## I79_011366 Plasma membrane calcium-transporting ATPase 1 in Cricetulus griseus

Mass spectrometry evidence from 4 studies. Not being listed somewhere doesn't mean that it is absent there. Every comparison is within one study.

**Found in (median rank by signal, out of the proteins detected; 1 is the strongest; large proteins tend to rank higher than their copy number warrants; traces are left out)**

• CHO-K1 cells — #1600 of 4400 (3 studies, 1500 to 2400)
• CHO-K1GS cells — #2100 of 4700 (1 study)

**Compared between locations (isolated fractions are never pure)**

• Cricetulus griseus CHO-K1 cells; small extracellular vesicles vs microvesicles, late death phase: quantified only in MV late death (n=2)